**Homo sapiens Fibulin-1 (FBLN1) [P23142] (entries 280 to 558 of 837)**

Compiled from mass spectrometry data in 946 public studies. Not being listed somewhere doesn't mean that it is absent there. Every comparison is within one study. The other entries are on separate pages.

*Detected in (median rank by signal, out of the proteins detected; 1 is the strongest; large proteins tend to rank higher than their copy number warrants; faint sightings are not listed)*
* iPSC-derived astrocytes	rank 2400 of 6900 (3 studies, 1100 to 4100)
* BeWo b30 cells	rank 1800 of 4000 (1 study)
* SK-N-SH cells (Homo sapiens with Severe acute respiratory syndrome coronavirus 2)	rank 2000 of 4600 (1 study)
* hippocampal graft (Homo sapiens with Mus musculus)	rank 2600 of 7600 (1 study)
* chronic lymphocytic leukemia cells	rank 1700 of 3000 (1 study)
* ECRF24 cells	rank 1800 of 3300 (1 study)
* cytotrophoblast progenitor cells	rank 1600 of 2900 (1 study)
* naive T cells	rank 2300 of 5400 (1 study)
* white matter	rank 2200 of 5200 (2 studies, 930 to 3500)
* germinal vesicle oocytes	rank 2400 of 6000 (1 study)
* HK-2 cells (Homo sapiens with Severe acute respiratory syndrome coronavirus 2)	rank 2100 of 4300 (1 study)
* patient-derived tumoroids	rank 2600 of 6600 (1 study)
* pelvis	rank 2400 of 5400 (1 study)
* soleus muscle	rank 1900 of 3600 (1 study)
* COR-L24 cells	rank 3000 of 8500 (1 study)
* THP-1 macrophages	rank 1800 of 3300 (2 studies, 430 to 3300)
* skin tumor	rank 2600 of 6500 (1 study)
* SCC13 cells	rank 2100 of 4400 (1 study)
* induced pluripotent stem cells	rank 2900 of 7800 (12 studies, middle half 1900 to 4400)
* QBI-293 cells	rank 2800 of 7000 (1 study)
* bone marrow mesenchymal stromal cells	rank 2300 of 4800 (2 studies, 740 to 3900)
* HMC3 cells	rank 3000 of 8200 (1 study)
* 22Rv1 cells	rank 2600 of 6100 (2 studies, 2300 to 2900)
* vertebra	rank 2500 of 5700 (1 study)
* BE(2)-C cells	rank 2900 of 7400 (1 study)
* skeletal muscle myotubes	rank 2100 of 3600 (1 study)
* IGROV1 cells	rank 2500 of 5200 (1 study)
* pancreatic islets	rank 2900 of 6900 (1 study)
* colorectal adenoma	rank 2500 of 5200 (2 studies, 2400 to 2700)
* cervical squamous cell carcinoma cells	rank 2800 of 6300 (1 study)
* brainstem organoids	rank 2000 of 3000 (1 study)
* frontal cortex	rank 2700 of 5500 (2 studies)
* IMR-90 cells	rank 3100 of 7500 (1 study)
* astrocytes (Homo sapiens with Severe acute respiratory syndrome coronavirus 2)	rank 2700 of 5600 (1 study)
* memory T cells	rank 2700 of 5500 (1 study)
* SK-OV-3 cells	rank 2400 of 4400 (2 studies, 2000 to 2900)
* honeycomb cyst airway	rank 2200 of 3500 (1 study)
* dermal lymphatic endothelial cells	rank 2500 of 4600 (1 study)
* C-28/I2 cells	rank 2300 of 3800 (1 study)
* valve interstitial cells	rank 3200 of 7600 (1 study)
* MDA-MB-231 cells	rank 3600 of 9300 (3 studies, 2500 to 4800)
* pancreatic duct-like organoids	rank 2700 of 5200 (2 studies, 2000 to 3400)
* astrocytes (Homo sapiens with Human immunodeficiency virus 1 with Severe acute respiratory syndrome coronavirus 2)	rank 2800 of 5600 (1 study)
* MRC-5 cells	rank 2200 of 3600 (2 studies, 690 to 3800)
* A549-ACE2 cells	rank 2700 of 5100 (1 study)
* cardiac microtissue	rank 2200 of 3300 (1 study)
* KYSE-270 cells	rank 3500 of 8300 (1 study)
* olfactory bulb	rank 2200 of 3300 (1 study)
* MCF7 cells	rank 3300 of 7200 (3 studies, 2400 to 4600)
* tumor-associated macrophages	rank 2700 of 4700 (2 studies, 1700 to 3600)
* U251 cells	rank 3200 of 6600 (2 studies, 1300 to 5100)
* DLD-1 cells	rank 3500 of 7800 (2 studies, 2500 to 4500)
* SH-SY5Y cells	rank 3400 of 7500 (11 studies, middle half 2200 to 4300)
* premotor cortex	rank 2400 of 3700 (1 study)
* neural stem cells	rank 3600 of 8400 (2 studies, 3000 to 4300)
* colon organoids	rank 3400 of 7400 (1 study)
* embryoid bodies	rank 3400 of 7200 (1 study)
* hippocampus	rank 2800 of 4700 (2 studies, 1900 to 3600)
* cerebral cortex	rank 3200 of 6200 (2 studies, 2800 to 3600)
* PANC-1 cells	rank 2700 of 4300 (2 studies, 950 to 4400)
* HEL cells	rank 3000 of 5500 (1 study)
* embryonic stem cells	rank 3600 of 7200 (5 studies, 2400 to 5500)
* trophectoderm-like cells	rank 3900 of 8600 (1 study)
* brain	rank 3200 of 5700 (2 studies, 2800 to 3600)
* stem cell-derived islets	rank 2900 of 4700 (1 study)
* lung microvascular endothelial cells	rank 2900 of 4600 (1 study)
* MEL202 R625G-DEG cells	rank 3800 of 7900 (1 study)
* BT-20 cells	rank 3900 of 8100 (1 study)
* induced neurons	rank 3800 of 7800 (2 studies, 2400 to 5300)
* transplanted colon organoids	rank 3000 of 4700 (1 study)
* MDA-MB-468 cells	rank 4100 of 8800 (2 studies)
* A2780 cells	rank 3500 of 6300 (2 studies, 2600 to 4400)
* neural progenitor cells	rank 3800 of 7300 (3 studies, 3700 to 3900)
* iPSC-derived astrocytes (Homo sapiens with JC polyomavirus)	rank 3900 of 7600 (1 study)
* BT-549 cells	rank 3800 of 7200 (2 studies, 3100 to 4400)
* iPSC-derived cardiac cells	rank 3700 of 6800 (1 study)
* HFF-1 cells (Homo sapiens with Human betaherpesvirus 5)	rank 3200 of 5100 (1 study)
* KM12SM cells	rank 3700 of 6700 (1 study)
* vertebra bone marrow	rank 3400 of 5400 (1 study)
* cancer cell lines	rank 3900 of 7300 (1 study)
* Caco-2 cells (Homo sapiens with Severe acute respiratory syndrome coronavirus 2)	rank 3300 of 5200 (3 studies, 2700 to 5100)
* GP2d cells	rank 3600 of 6200 (1 study)
* brain organoids (Homo sapiens with Oropouche virus)	rank 3400 of 5200 (1 study)
* Huh7 cells (Homo sapiens with Severe acute respiratory syndrome coronavirus 2)	rank 3600 of 5900 (2 studies, 2200 to 5000)
* HEK293 cells	rank 4100 of 7700 (6 studies, 2700 to 7100)
* urothelial cells (Homo sapiens with BK polyomavirus)	rank 4100 of 7500 (1 study)
* VCaP cells	rank 3900 of 7100 (1 study)
* urothelial cells	rank 4100 of 7500 (1 study)
* pelvis bone marrow	rank 3500 of 5500 (1 study)
* LM3 cells	rank 3400 of 5300 (1 study)
* osteosarcoma cells	rank 4000 of 7100 (1 study)
* A549-hACE2 cells	rank 3900 of 6700 (1 study)
* dermal microvascular endothelial cells	rank 3900 of 6500 (1 study)
* entorhinal cortex	rank 3400 of 4800 (1 study)
* Huh7 cells	rank 4300 of 7900 (6 studies, 3100 to 5100)
* KURAMOCHI cells	rank 3500 of 5100 (1 study)
* SU.86.86 cells	rank 4300 of 7900 (1 study)
* HAP1 cells	rank 4200 of 7400 (6 studies, 3700 to 6400)
* NCI-H660 cells	rank 4800 of 9500 (1 study)
* iPSC-derived retinal pigment epithelium	rank 4300 of 7600 (1 study)
* 2-cell embryo	rank 3900 of 6100 (1 study)
* CA1 region of hippocampus	rank 3700 of 5300 (1 study)
* HepG2 cells	rank 4400 of 7700 (9 studies, middle half 4300 to 4600)
* OV231 cells	rank 4300 of 7200 (1 study)
* A549-hACE2 cells (Homo sapiens with Severe acute respiratory syndrome coronavirus 2)	rank 4200 of 6700 (1 study)
* 1321N1 cells	rank 5400 of 11000 (1 study)
* Hep3B2.1-7 cells	rank 4200 of 6600 (1 study)
* KCNR cells	rank 4800 of 8700 (1 study)
* Caco-2 cells	rank 4300 of 6800 (3 studies, 1700 to 5000)
* iPSC-derived neurons	rank 4800 of 8200 (2 studies, 4600 to 4900)
* U2OS cells	rank 4700 of 8000 (5 studies, 3400 to 6800)
* OVCAR-3 cells	rank 4500 of 7300 (1 study)
* SUM159PT cells	rank 4400 of 6800 (2 studies, 4300 to 4500)
* renal proximal tubular epithelial cells	rank 4700 of 7500 (1 study)
* VL-17A cells	rank 4300 of 6100 (1 study)
* renal proximal tubular epithelial cells (Homo sapiens with BK polyomavirus)	rank 4800 of 7500 (1 study)
* 1BR3-hTERT cells	rank 4800 of 7400 (1 study)
* LM2 cells	rank 4900 of 7400 (1 study)
* glioma stem cells	rank 4800 of 7000 (1 study)
* LP-1 cells	rank 5300 of 8100 (1 study)
* NB1 cells	rank 5400 of 8300 (2 studies, 4500 to 6200)
* Flp-In T-REx 293 cells	rank 5700 of 8300 (1 study)
* D283 Med cells	rank 6200 of 9600 (1 study)
* prefrontal cortex	rank 5800 of 8500 (1 study)
* iPSC-derived neural cells	rank 5800 of 8300 (1 study)

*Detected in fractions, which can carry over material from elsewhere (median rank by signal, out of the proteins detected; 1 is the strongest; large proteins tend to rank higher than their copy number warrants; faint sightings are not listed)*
* NB-19 cells, culture medium	rank 10 of 750 (1 study)
* Kelly cells, culture medium	rank 11 of 690 (1 study)
* 3D airway model, culture medium	rank 3 of 48 (1 study)
* 1411H cells, culture medium	rank 15 of 990 (1 study)
* cerebral organoids, extracellular vesicles	rank 18 of 1300 (1 study)
* dental pulp stem cells, culture medium	rank 26 of 2300 (1 study)
* MDA-MB-468 cells, culture medium	rank 28 of 2400 (1 study)
* mesenchymal stromal cells, extracellular vesicles	rank 28 of 2200 (1 study)
* ASC52telo cells, extracellular vesicles	rank 39 of 3700 (1 study)
* HEK293T cells, culture medium	rank 26 of 1600 (1 study)
* aorta, anion exchange early peak	rank 24 of 1200 (1 study)
* HEK293 cells, culture medium	rank 33 of 1900 (2 studies, 32 to 34)
* stem cells from human exfoliated deciduous teeth, culture medium	rank 37 of 2100 (1 study)
* cerebrospinal fluid, extracellular vesicles	rank 21 of 680 (2 studies, 19 to 23)
* A431 cells, culture medium	rank 31 of 1100 (1 study)
* aorta, anion exchange late peak	rank 38 of 1200 (1 study)
* JEG-3 cells, extracellular vesicles	rank 45 of 1600 (1 study)
* dermal fibroblasts, culture medium	rank 26 of 540 (3 studies, 17 to 43)
* HEK293T cells, extracellular vesicles	rank 52 of 2100 (2 studies, 51 to 53)
* HCT116 cells, extracellular vesicles	rank 32 of 630 (1 study)
* HFFF-TERT fibroblasts, cell surface	rank 58 of 1900 (2 studies, 44 to 72)
* bone marrow mesenchymal stromal cells, culture medium	rank 45 of 1100 (2 studies, 37 to 53)
* cerebrospinal fluid, depleted of abundant proteins	rank 37 of 730 (4 studies, 25 to 66)
* glioblastoma cells, culture medium	rank 67 of 2400 (1 study)
* adipose-derived mesenchymal stromal cells, culture medium	rank 41 of 870 (4 studies, 29 to 58)
* Man-13 embryonic stem cells, culture medium	rank 68 of 2300 (1 study)
* induced pluripotent stem cells, culture medium	rank 57 of 1600 (1 study)
* amniotic fluid, depleted of abundant proteins (Homo sapiens with Human cytomegalovirus)	rank 46 of 960 (1 study)
* JEG-3 cells, extracellular vesicles (Homo sapiens with Zika virus)	rank 60 of 1600 (1 study)
* C91/PL cells, virions (Homo sapiens with Human T-lymphotropic virus 1)	rank 69 of 2100 (1 study)
* cerebral organoids, culture medium	rank 14 of 79 (1 study)
* iPSC-derived cardiomyocytes, culture medium	rank 64 of 1500 (1 study)
* adipose-derived stem cells, culture medium	rank 44 of 700 (1 study)
* blood vessel organoids, secretome	rank 40 of 510 (1 study)
* mesenchymal stromal cells, culture medium	rank 23 of 150 (1 study)
* pancreatic stellate cells, culture medium	rank 67 of 1100 (1 study)
* PC-9 cells, culture medium	rank 21 of 110 (1 study)
* Caco-2 cells, culture medium	rank 93 of 2100 (2 studies, 33 to 150)
* cerebrospinal fluid, bead-enriched fraction	rank 61 of 880 (1 study)
* bone marrow mesenchymal stem cells, culture medium	rank 58 of 760 (2 studies, 36 to 79)
* iPSC-derived cardiac fibroblast matrix, decellularized extracellular matrix	rank 160 of 5700 (1 study)
* mesenchymal progenitors, culture medium	rank 30 of 190 (1 study)
* 3D bone model, culture medium	rank 110 of 2300 (1 study)
* RL95-2 cells, extracellular vesicles	rank 85 of 1400 (1 study)
* Huh7 cells, culture medium	rank 85 of 1400 (1 study)
* vascular smooth muscle cells, extracellular matrix	rank 51 of 480 (1 study)
* AsPC-1 cells, culture medium	rank 86 of 1300 (1 study)
* SK-MEL-147 cells, extracellular vesicles	rank 53 of 500 (1 study)
* T cells, extracellular vesicles	rank 56 of 560 (1 study)
* endometrial stromal cells, culture medium	rank 45 of 340 (2 studies, 4 to 86)
* ascites, extracellular vesicles	rank 98 of 1600 (2 studies, 85 to 110)
* Wharton's jelly mesenchymal stem cells, culture medium	rank 27 of 120 (1 study)
* salivary pellicle, 3-min pellicle	rank 53 of 440 (1 study)
* BxPC-3 cells, culture medium	rank 130 of 2600 (1 study)
* MRC-5 cells, extracellular vesicles	rank 76 of 860 (2 studies, 75 to 77)
* aorta, whole extract	rank 92 of 1200 (1 study)
* lung, extracellular matrix	rank 49 of 320 (1 study)
* Expi293F cells, extracellular vesicles	rank 150 of 2900 (1 study)
* iPSC-derived astrocytes, culture medium	rank 160 of 3100 (1 study)
* skin, amyloid fibril extract	rank 130 of 1900 (1 study)
* HBEC34-KT cells, culture medium	rank 210 of 5000 (1 study)
* palmar fascia, decellularized extracellular matrix	rank 62 of 430 (1 study)
* atherosclerotic plaque, culture medium	rank 65 of 470 (1 study)
* amniotic epithelial cells, culture medium	rank 92 of 890 (1 study)
* H522 cells, culture medium	rank 110 of 1300 (1 study)
* brain microvascular endothelial cells, extracellular vesicles	rank 130 of 1500 (3 studies, 19 to 400)
* aorta, heparin cation exchange peak	rank 140 of 1900 (1 study)
* HNSCC cell lines, culture medium	rank 180 of 3000 (1 study)
* amniotic mesenchymal stem cells, culture medium	rank 100 of 970 (1 study)
* adipocytes, culture medium	rank 140 of 1600 (1 study)
* cancer-associated fibroblasts, culture medium	rank 170 of 2300 (2 studies, 25 to 320)
* breast cancer cell lines, culture medium	rank 140 of 1500 (1 study)
* A549 cells, culture medium	rank 140 of 1400 (3 studies, 31 to 230)
* ARPE-19 cells, extracellular vesicles	rank 160 of 1700 (1 study)
* HUVEC, culture medium	rank 210 of 3100 (1 study)
* blood plasma, depleted of abundant proteins	rank 96 of 650 (24 studies, middle half 84 to 110)
* leukocyte- and platelet-rich fibrin, culture medium	rank 110 of 900 (1 study)
* skin, cellular extract	rank 150 of 1500 (1 study)
* pericardial fluid, depleted of abundant proteins	rank 77 of 380 (1 study)
* ascites, depleted of abundant proteins	rank 81 of 420 (1 study)
* adipose-derived mesenchymal stem cells, culture medium	rank 66 of 270 (1 study)
* blood plasma, extracellular vesicles	rank 120 of 930 (7 studies, 10 to 740)
* placenta, culture medium	rank 77 of 360 (1 study)
* amniotic fluid, extracellular vesicles	rank 240 of 3400 (3 studies, 160 to 550)
* aortic valve, core matrisome extract	rank 110 of 740 (1 study)
* HS-5 cells, culture medium	rank 180 of 1900 (1 study)
* LN-18 cells, culture medium	rank 97 of 510 (1 study)
* breast fibroblasts, extracellular vesicles	rank 150 of 1100 (1 study)
* HaCaT cells, culture medium	rank 150 of 1200 (2 studies)
* brain microvascular endothelial cells, extracellular vesicles (Homo sapiens with Escherichia coli)	rank 150 of 1200 (1 study)
* blood plasma, depleted of abundant proteins (Homo sapiens with Salmonella enterica)	rank 82 of 350 (1 study)
* PANC-1 cells, culture medium	rank 180 of 1600 (3 studies, 64 to 280)
* placenta, extracellular matrix	rank 140 of 1100 (1 study)
* lung scaffold, decellularized extracellular matrix	rank 97 of 480 (1 study)
* synovial fluid, depleted of abundant proteins	rank 85 of 350 (1 study)
* blood serum, depleted of abundant proteins	rank 110 of 580 (11 studies, middle half 94 to 150)
* LN-308 cells, culture medium	rank 150 of 1100 (1 study)
* H1650 cells, culture medium	rank 130 of 730 (1 study)
* keratinocytes, culture medium	rank 180 of 1400 (2 studies, 48 to 310)
* 786-O cells, extracellular vesicles	rank 130 of 690 (1 study)
* H1703 cells, culture medium	rank 160 of 1100 (1 study)
* HCT116 cells, culture medium	rank 250 of 2500 (1 study)
* MDA-MB-231 cells, extracellular vesicles	rank 190 of 1400 (2 studies, 29 to 350)
* lung, soluble fraction	rank 260 of 2300 (1 study)
* MDA-MB-231 cells, culture medium	rank 280 of 2500 (2 studies, 260 to 290)
* myotubes, culture medium	rank 280 of 2500 (1 study)
* fibroblasts, culture medium	rank 190 of 970 (2 studies, 72 to 300)
* SUIT-2 cells, culture medium	rank 260 of 1900 (1 study)
* neuroblastoma tumoroids, culture medium	rank 210 of 1200 (1 study)
* lung fibroblasts, extracellular matrix	rank 180 of 850 (1 study)
* MIA PaCa-2 cells, culture medium	rank 330 of 2600 (2 studies, 260 to 400)
* HPDE cells, culture medium	rank 280 of 2000 (1 study)
* mesenchymal stem cells, culture medium	rank 200 of 950 (1 study)
* nasal epithelial cells, mucus	rank 440 of 4000 (1 study)
* lung, insoluble fraction	rank 260 of 1400 (1 study)
* circulating angiogenic cells, culture medium	rank 240 of 1100 (1 study)
* dermis, salt-extractable matrix	rank 180 of 640 (1 study)
* LS1034 cells, culture medium	rank 550 of 5700 (1 study)
* Caco-2 cells, extracellular vesicles	rank 310 of 1700 (1 study)
* PANC-1 cells, extracellular vesicles	rank 380 of 2500 (1 study)
* RKO cells, culture medium	rank 360 of 2200 (1 study)
* HepG2 cells, culture medium	rank 260 of 1100 (1 study)
* pancreatic cancer cell lines, culture medium	rank 330 of 1800 (1 study)
* bronchoalveolar lavage fluid, depleted of abundant proteins	rank 330 of 1700 (1 study)
* HCC4018 cells, culture medium	rank 320 of 1500 (1 study)
* HF-TERT fibroblasts, cell surface (Homo sapiens with human cytomegalovirus)	rank 350 of 1700 (1 study)
* pancreatic ductal adenocarcinoma cells, secretome	rank 480 of 3100 (1 study)
* lung, extracellular vesicles	rank 370 of 1800 (1 study)
* endometrial tumor, extracellular vesicles	rank 260 of 900 (1 study)
* HEK293 cells, nucleus	rank 310 of 1200 (1 study)
* engineered vascular tissue, soluble extract	rank 810 of 8100 (1 study)
* bronchial epithelial cells, mucus	rank 610 of 4000 (1 study)
* SW480 cells, culture medium	rank 760 of 5100 (1 study)
* engineered vascular tissue, ECM-enriched extract (guanidine)	rank 970 of 7800 (1 study)
* breast adipose tissue, extracellular vesicles	rank 530 of 2300 (1 study)
* AC16 cells, extracellular vesicles	rank 520 of 2000 (1 study)
* MCF7 cells, extracellular vesicles	rank 680 of 2600 (1 study)
* neuroblastoma xenograft, plasma membrane	rank 1000 of 4500 (1 study)
* kidney organoids, cellular fraction	rank 960 of 4100 (1 study)
* metastatic melanoma tissue, extracellular vesicles	rank 1200 of 6000 (1 study)
* Huh7 cells, cytoplasm	rank 1200 of 5700 (1 study)
* cerebral cortex, microvessels	rank 1400 of 6100 (1 study)
* lung cancer cell lines, culture medium	rank 1200 of 4100 (1 study)
* angular gyrus, sarkosyl-insoluble fraction	rank 1200 of 4000 (1 study)
* fibroblasts, organelles (Homo sapiens with Murine respirovirus)	rank 1600 of 6700 (1 study)
* fibroblasts, organelles	rank 1700 of 6700 (1 study)
* fibroblasts, nucleus (Homo sapiens with Murine respirovirus)	rank 1700 of 6600 (1 study)
* fibroblasts, nucleus	rank 1800 of 6600 (1 study)
* IMR-90 cells, insoluble fraction	rank 1900 of 7300 (1 study)
* fibroblasts, cytosol (Homo sapiens with Murine respirovirus)	rank 1800 of 5900 (1 study)

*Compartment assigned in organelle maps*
* peroxisome (UniProt gives secreted and extracellular space)	MRC-5 cells, fibroblasts
* endoplasmic reticulum (UniProt gives secreted and extracellular space)	MRC-5 cells
* plasma membrane	HEK293 cells
* cytosol (UniProt gives secreted and extracellular space)	SGBS preadipocytes